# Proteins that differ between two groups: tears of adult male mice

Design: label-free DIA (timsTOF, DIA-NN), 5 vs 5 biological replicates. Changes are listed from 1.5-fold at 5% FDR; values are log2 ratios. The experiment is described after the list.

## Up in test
• S100a9  +6.6, 5/5 agree, q=0.0001
• Apoa1  +6.5, 5/5 agree, q=8e-05
• Serpina1b  +5.8, 5/5 agree, q=6e-05
• Alb  +5.8, 5/5 agree, q=1e-05
• Serpina1c  +5.5, 5/5 agree, q=7e-05
• Tf  +5.5, 5/5 agree, q=8e-05
• Hpx  +5.4, 5/5 agree, q=0.0006
• Ttr  +5.2, 5/5 agree, q=1e-05
• Ces1c  +4.7, 5/5 agree, q=0.0005
• Ahsg  +4.6, 5/5 agree, q=0.0008
• Serpinc1  +4.4, 5/5 agree, q=0.002
• C3  +4.4, 5/5 agree, q=0.0007
• Gc  +4.3, 5/5 agree, q=9e-05
• Serpina1d  +4.3, 5/5 agree, q=0.0001
• Serpina3n  +4.3, 5/5 agree, q=0.0008
• Lcp1  +4.2, 5/5 agree, q=0.0007
• Cp  +3.8, 5/5 agree, q=0.004
• Cfl1  +3.2, 5/5 agree, q=2e-05
• Lcn2  +2.9, 5/5 agree, q=0.0008
• Ighg2b  +2.8, 5/5 agree, q=0.007
• Lta4h  +2.4, 5/5 agree, q=0.0002
• Vim  +2.3, 5/5 agree, q=0.006
• Il1rap  +2.3, 5/5 agree, q=0.0003
• H3-5/H3c1/H3c2/…  +2.3, 5/5 agree, q=0.01
• H4c1  +2.1, 5/5 agree, q=0.008
• Egfr  +2.1, 5/5 agree, q=0.03
• Ptma  +2.1, 5/5 agree, q=9e-05
• C4b  +2.1, 5/5 agree, q=0.01
• H2ac4/H2ac6/H2ac7/…  +2.0, 5/5 agree, q=0.008
• Rhog  +2.0, 5/5 agree, q=0.007
• Serpina3k  +2.0, 5/5 agree, q=0.008
• H2bc7/H2bc14/H2bc3/…  +1.9, 5/5 agree, q=0.008
• Mug1  +1.9, 5/5 agree, q=0.009
• Lbr  +1.9, 5/5 agree, q=0.05
• Chi3l1  +1.9, 5/5 agree, q=0.009
• Fgg  +1.9, 5/5 agree, q=0.002
• Pfn1  +1.8, 5/5 agree, q=0.0008
• Flna  +1.7, 5/5 agree, q=0.004
• Gsn  +1.7, 5/5 agree, q=0.003
• Gpi  +1.7, 5/5 agree, q=0.001
• Gsr  +1.7, 5/5 agree, q=0.0006
• H1-3  +1.6, 5/5 agree, q=0.01
• Arhgdib  +1.6, 5/5 agree, q=0.006
• Msn  +1.6, 5/5 agree, q=0.004
• Hmgb2  +1.5, 5/5 agree, q=0.04
• Cotl1  +1.5, 5/5 agree, q=0.002
• Serpinb1a  +1.5, 5/5 agree, q=0.002
• H1-4  +1.5, 5/5 agree, q=0.01
• Tln1  +1.3, 5/5 agree, q=0.03
• Xpo1  +1.3, 5/5 agree, q=0.001
• Pgam1  +1.3, 5/5 agree, q=0.004
• Tagln2  +1.3, 5/5 agree, q=0.0006
• Gpx1  +1.2, 5/5 agree, q=0.004
• Pgd  +1.2, 5/5 agree, q=0.01
• Gstm1  +1.2, 5/5 agree, q=0.002
• Anxa1  +1.2, 5/5 agree, q=0.004
• Acot7  +1.2, 5/5 agree, q=0.05
• Selenop  +1.2, 5/5 agree, q=0.01
• Anxa3  +1.2, 5/5 agree, q=0.03
• Eno1  +1.1, 5/5 agree, q=0.006
• Khsrp  +1.1, 4/4 agree, q=0.05
• Aldoa  +1.1, 5/5 agree, q=0.003
• Pygl  +1.1, 5/5 agree, q=0.05
• Il1rn  +1.1, 5/5 agree, q=0.01
• Cycs  +1.1, 5/5 agree, q=0.02
• Efhd2  +1.1, 5/5 agree, q=0.004
• Prdx5  +1.0, 5/5 agree, q=0.01
• Gapdh  +1.0, 5/5 agree, q=0.005
• Rab37  +1.0, 4/4 agree, q=0.05
• Gnai2  +1.0, 4/5 agree, q=0.03
• Pgk1  +1.0, 5/5 agree, q=0.004
• Hspa8  +1.0, 5/5 agree, q=0.0009
• Sumo2  +1.0, 5/5 agree, q=0.005
• Eno3  +1.0, 4/4 agree, q=0.004
• Rap1b  +1.0, 5/5 agree, q=0.01
• Abracl  +1.0, 5/5 agree, q=0.009
• Pnp  +0.9, 5/5 agree, q=0.02
• Ass1  +0.9, 5/5 agree, q=0.02
• Plbd1  +0.9, 5/5 agree, q=0.03
• Mtco2  +0.9, 5/5 agree, q=0.008
• Capza1  +0.9, 5/5 agree, q=0.05
• Nap1l1  +0.8, 5/5 agree, q=0.01
• Myh9  +0.8, 5/5 agree, q=0.006
• Pkm  +0.8, 5/5 agree, q=0.01
• Arpc1b  +0.8, 5/5 agree, q=0.03
• Hnrnpc  +0.8, 5/5 agree, q=0.03
• Dars1  +0.8, 5/5 agree, q=0.01
• Tubb5  +0.7, 5/5 agree, q=0.05
• Ran  +0.7, 5/5 agree, q=0.01
• Actr3  +0.7, 5/5 agree, q=0.05
• Arpc5  +0.6, 5/5 agree, q=0.03
• Taldo1  +0.6, 5/5 agree, q=0.04

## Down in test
• Aqp5  -2.0, 4/4 agree, q=0.02
• Atp2b1  -1.6, 4/4 agree, q=0.03
• Erich5  -1.6, 2/2 agree, q=0.03
• Aldh3b2  -1.5, 5/5 agree, q=9e-05
• Clic3  -1.5, 4/4 agree, q=0.009
• Aif1l  -1.4, 2/2 agree, q=0.01
• Nccrp1  -1.4, 5/5 agree, q=0.0001
• Aldh3a1  -1.4, 5/5 agree, q=0.03
• Upk1b  -1.4, 4/4 agree, q=0.009
• Tjp1  -1.3, 4/4 agree, q=0.002
• Eps8l2  -1.2, 5/5 agree, q=0.0005
• Akr1b7  -1.2, 5/5 agree, q=0.01
• Psca  -1.2, 5/5 agree, q=0.01
• Rigi  -1.2, 4/4 agree, q=0.008
• Aacs  -1.2, 5/5 agree, q=0.0003
• Ocm  -1.1, 5/5 agree, q=0.009
• Lad1  -1.1, 3/3 agree, q=0.03
• Epb41l1  -1.0, 5/5 agree, q=0.002
• Muc4  -1.0, 5/5 agree, q=0.004
• Scin  -1.0, 5/5 agree, q=0.005
• Q91Z58 (Uncharacterized protein C6orf132 homolog)  -1.0, 5/5 agree, q=0.01
• Eps8l1  -1.0, 5/5 agree, q=0.002
• Gsto1  -1.0, 5/5 agree, q=0.004
• Upk3bl1  -1.0, 5/5 agree, q=0.005
• Tppp3  -1.0, 4/4 agree, q=0.05
• Plekhs1  -0.9, 4/4 agree, q=0.04
• Stfa1  -0.9, 5/5 agree, q=0.005
• Actn4  -0.9, 5/5 agree, q=0.002
• S100a10  -0.9, 5/5 agree, q=0.02
• Rab25  -0.9, 4/4 agree, q=0.02
• Cda  -0.9, 5/5 agree, q=0.005
• A4gnt  -0.9, 5/5 agree, q=0.02
• Clint1  -0.8, 4/4 agree, q=0.03
• Mab21l4  -0.8, 5/5 agree, q=0.002
• Scel  -0.8, 4/4 agree, q=0.02
• Arl6ip5  -0.8, 2/2 agree, q=0.03
• Pcyt1a  -0.8, 3/3 agree, q=0.03
• Trex2  -0.8, 4/4 agree, q=0.04
• Serpinb8  -0.8, 5/5 agree, q=0.03
• Myh14  -0.8, 5/5 agree, q=0.003
• Gfpt1  -0.8, 5/5 agree, q=0.003
• Arpc1a  -0.8, 4/4 agree, q=0.04
• Hspa1b/Hspa1a  -0.8, 5/5 agree, q=0.01
• Hsd17b11  -0.8, 5/5 agree, q=0.03
• Enpp3  -0.7, 5/5 agree, q=0.04
• Olfml3  -0.7, 5/5 agree, q=0.01
• Ppl  -0.7, 5/5 agree, q=0.004
• Nagk  -0.7, 4/4 agree, q=0.05
• Evpl  -0.7, 5/5 agree, q=0.005
• Capn5  -0.7, 3/3 agree, q=0.03
• Tjp2  -0.7, 5/5 agree, q=0.01
• Gltp  -0.7, 5/5 agree, q=0.008
• Pdlim5  -0.7, 5/5 agree, q=0.01
• Gpcpd1  -0.7, 4/4 agree, q=0.03
• Gsta4  -0.7, 5/5 agree, q=0.02
• Niban2  -0.7, 5/5 agree, q=0.009
• Capn1  -0.6, 5/5 agree, q=0.007
• Plcd1  -0.6, 5/5 agree, q=0.01
• Ctnna1  -0.6, 5/5 agree, q=0.03
• Fasn  -0.6, 5/5 agree, q=0.01
• Capns1  -0.6, 5/5 agree, q=0.02
• Cttn  -0.6, 5/5 agree, q=0.02

The comparison: corneal abrasion (18 h) vs basal, in Pax6+/- mutant mice. Male mice heterozygous for a Pax6 loss-of-function allele, which models human aniridia, underwent abrasion of the right corneal epithelium. Tears from that eye 18 h later were compared with tears from the same eyes before injury. Pax6 heterozygosity causes limbal stem cell deficiency and chronic ocular surface inflammation.

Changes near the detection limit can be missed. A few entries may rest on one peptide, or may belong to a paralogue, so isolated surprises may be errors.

S100-A9 shows the largest rise, together with plastin-2, lipocalin-2, leukotriene A-4 hydrolase and core histones, pointing to neutrophil influx into the tear film. Plasma proteins such as apolipoprotein A-I, alpha-1-antitrypsins, albumin and ceruloplasmin also rise steeply. Epithelial proteins including aquaporin-5, ALDH3A1, uroplakin-1b and mucin-4 decrease.